== yidQ – Uncharacterized protein YidQ, Escherichia coli [P0ADM4] ==

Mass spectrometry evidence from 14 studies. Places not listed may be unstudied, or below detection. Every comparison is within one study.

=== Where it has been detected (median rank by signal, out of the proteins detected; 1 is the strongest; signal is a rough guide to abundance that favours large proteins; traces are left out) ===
cultured cells  #1100 of 2100 (5 studies, 670 to 1500)
biofilm  #1700 of 2500 (1 study)

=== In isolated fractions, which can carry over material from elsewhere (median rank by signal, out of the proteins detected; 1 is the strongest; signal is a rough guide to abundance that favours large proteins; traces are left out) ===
cultured cells, membranes  #370 of 1300 (1 study)

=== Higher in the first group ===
valine added vs no addition, editing-deficient IleRS, in Escherichia coli K-12 cells: 1.8-fold (n=4)
periplasmic hGH production (DsbA signal peptide) vs empty vector, in Escherichia coli W3110 Δrha cells carrying a rhamnose-inducible expression vector, grown in LB: quantified only in DsbA-hGH (n=3)
fur ryhB double deletion vs wild type, anaerobic growth, in uropathogenic Escherichia coli CFT073 cells grown in MOPS glucose minimal medium: 12-fold (n=3)
sdsR deletion vs wild type, in Escherichia coli K-12 MG1655 cells grown in Gutnick minimal medium and nitrogen-starved for 24 h: 1.4-fold (n=3)
hfq deletion vs wild type, in Escherichia coli K-12 MG1655 cells grown in Gutnick minimal medium and nitrogen-starved for 24 h: 1.5-fold (n=3)
tsp deletion vs wild type, in Escherichia coli K-12 MG1655 cells in late stationary phase LB culture: 2.3-fold (n=3)

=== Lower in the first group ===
nitroxoline-resistant mutant M7 vs wild type, in Escherichia coli ATCC 25922 grown to early stationary phase in Mueller-Hinton broth: 3.4-fold (n=4)
tolC ybjP double deletion vs wild type, exponential phase, in Escherichia coli BW25113 cells grown in Mueller Hinton broth, exponential phase: 2.8-fold (n=3)

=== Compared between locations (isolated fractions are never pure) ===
Tris/Triton X-100-soluble fraction vs Tris-soluble fraction, in Escherichia coli K-12 MG1655 cells grown in LB to early stationary phase: quantified only in Triton-soluble (n=3)